**Pseudomonas aeruginosa PA14_09370, Putative membrane protein**

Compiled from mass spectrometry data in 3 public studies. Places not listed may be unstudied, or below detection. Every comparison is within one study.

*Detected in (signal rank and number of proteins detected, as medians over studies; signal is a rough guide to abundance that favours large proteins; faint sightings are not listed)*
* cultured cells; rank 2300 of 3400 (2 studies, 1500 to 3100)

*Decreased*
* Pseudomonas aeruginosa UCBPP-PA14 cells in MOPS minimal medium | nutrient-replete growth vs 48 h nitrogen starvation | 19× (n=4)
* Pseudomonas aeruginosa PA14 liquid cultures | 3 h vs 1 h of growth | 3.9× (n=4)
* Pseudomonas aeruginosa PA14 liquid cultures | 6 h vs 1 h of growth | 4.4× (n=4)